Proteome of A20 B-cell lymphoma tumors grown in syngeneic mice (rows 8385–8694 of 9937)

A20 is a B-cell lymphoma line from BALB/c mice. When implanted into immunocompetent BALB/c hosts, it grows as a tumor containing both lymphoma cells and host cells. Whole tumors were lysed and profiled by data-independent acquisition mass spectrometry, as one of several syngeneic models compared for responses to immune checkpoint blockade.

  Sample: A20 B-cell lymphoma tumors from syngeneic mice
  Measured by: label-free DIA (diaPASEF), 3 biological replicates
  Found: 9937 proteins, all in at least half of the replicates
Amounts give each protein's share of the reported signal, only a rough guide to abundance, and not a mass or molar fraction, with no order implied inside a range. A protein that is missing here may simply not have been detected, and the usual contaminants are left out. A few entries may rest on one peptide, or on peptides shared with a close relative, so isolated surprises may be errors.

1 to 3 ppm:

  Abca9
  Accs
  Ace2
  Adam8
  Afap1
  Afap1l1
  Aff3
  Akr1c13
  Akt3
  Aldh3b3
  Amd2/Amd1
  Amotl1
  Angel1
  Angpt2
  Angptl2
  Ankrd49
  Aoah
  Apob
  Arhgap11a
  Arhgap39
  Arhgef10
  Arhgef37
  Arl5c
  Asah2
  Asb11
  Atp10d
  Azi2
  Bbs2
  Bdkrb2
  Bloc1s6
  Btbd9
  C1qtnf1
  C1qtnf5
  C1qtnf6
  Ca5b
  Camk1
  Camsap2
  Castor2
  Cbx6
  Ccdc174
  Ccdc9b
  Cd8b
  Cdc14a
  Cdh23
  Cdip1
  Cdt1
  Cep170b
  Cep20
  Chac2
  Chd5
  Chst7
  Clmn
  Cln8
  Clock
  Col6a6
  Coro2a
  Cradd
  Crip2
  Crp
  Csrp3
  Ctnna2
  Custos
  Cyp2f2
  Cyp2j6
  Cyp4b1
  Cyth2
  Cyth3
  Dcbld1
  Ddit4
  Dennd2b
  Dennd5a
  Dgcr2
  Dgkq
  Dnajb9
  Dnmbp
  Dolk
  Dph3
  Dpy19l4
  Dynlt1
  Dynlt3
  E2f8
  Endou
  Endov
  Erg
  Errfi1
  F3
  Fam110a
  Fam117a
  Fam135a
  Fam168b
  Fam221a
  Fam83d
  Fam83e
  Fam83f
  Fancb
  Fbxl19
  Fbxo9
  Fermt1
  Fhip1b
  Fhl2
  Flt1
  Fmn1
  Fnbp1l
  Fosl2
  Foxred2
  Foxs1
  Frk
  Frmd4a
  Frmd4b
  Fsbp
  Fuom
  Fxyd1
  Fzd1
  G2e3
  Ggcx
  Glb1l
  Glyctk
  Gna15
  Gorab
  Gpbp1l1
  Gpc4
  Gpr141
  Grk5
  Gstm4
  Havcr2
  Hdac7
  Homer3
  Hps4
  Hs3st2
  Ift56
  Igfbp3
  Igkv5-48
  Il4r
  Il6ra
  Inpp5a
  Irak2
  Irf4
  Irf7
  Itgb7
  Itpripl1
  Jakmip1
  Jpt1
  Kank3
  Kbtbd8
  Kdm6b
  Kdm8
  Kiaa1549
  Kif7
  Klc3
  Klhl26
  Klhl36
  Lats1
  Ldb3
  Ldhd
  Lrig2
  Lyrm1
  Map1b
  Map1lc3a
  Map2k5
  Map3k3
  Map7
  Mat1a
  Mbd4
  Mcoln1
  Mettl18
  Mettl4
  Mgat4a
  Mllt3
  Mlph
  Mospd3
  Msi1
  Mt1
  Mt2
  Mthfr
  Mtmr10
  Mutyh
  Myh1
  Myzap
  Nek4
  Nprl2
  Nr2f2
  Nudt12
  Nus1
  Ociad2
  Ofd1
  Ogfod2
  Oplah
  Ig kappa chain V-III region PC 2154 (P01674)
  Ig heavy chain V regions TEPC 15/S107/HPCM1/HPCM2/HPCM3 (P01787)
  Ig heavy chain V region 36-60 (P01823)
  Ig alpha chain C region (P01878)
  P2ry6
  Pacs2
  Padi2
  Parp16
  Pcbp4
  Pcgf5
  Peli1
  Pgk2
  Phf1
  Phtf2
  Phyhd1
  Piga
  Pkd2
  Pkhd1l1
  Pklr
  Pkn3
  Pknox1
  Pkp2
  Pla2g6
  Plekha3
  Plekha7
  Poc1b
  Poc5
  Podn
  Pomt1
  Prelid3b
  Prss23
  Ptgs2
  Ptpn7
  Ptprs
  Uncharacterized protein C14orf93 homolog (Q8K2W9)
  Bombesin receptor-activated protein C6orf89 homolog (Q99KU6)
  Uncharacterized protein C9orf85 homolog (Q9CQ90)
  UPF0547 protein C16orf87 homolog (Q9CR55)
  Rab11a
  Rab34
  Ralgapa2
  Ranbp17
  Rapgef2
  Rflnb
  Rftn2
  Rgs22
  Rlim
  Rmi1
  Rnase4
  Rnf11
  Rnf141
  Rnf168
  Rnf4
  S1pr3
  Sdc1
  Selenom
  Sema3f
  Sema4b
  Serpinb2
  Sestd1
  Sgo2a
  Sh2d1a
  Sh3bp2
  Sh3rf3
  Skt
  Slc25a26
  Slc31a2
  Slc66a2
  Slc8a1
  Smim13
  Snai1
  Snca
  Snta1
  Spag5
  Spata2
  Specc1
  Spon1
  Ssh2
  Stk16
  Sycp2l
  Synm
  Syt7
  Tbc1d2b
  TCAIM
  Tdrd7
  Thap4
  Thrsp
  Ticam1
  Tifab
  Timp2
  Tlcd1
  Tlr4
  Tnfrsf10b
  Trim31
  Trim36
  Trim7
  Trpm7
  Trpt1
  Tstd2
  Ttll4
  Ulk1
  Usp18
  Usp20
  Usp37
  Vmac
  Vps54
  Wdr54
  Whamm
  Zc3hav1l
  Zfand2b
  Zfand3
  Zfp41
  Zfp809
  Zfyve21
  Zgrf1
  Zkscan3
  Zmym5
  Znf12
  Znf335
  Znf652
  Znf728
  Znrf2
  Zranb3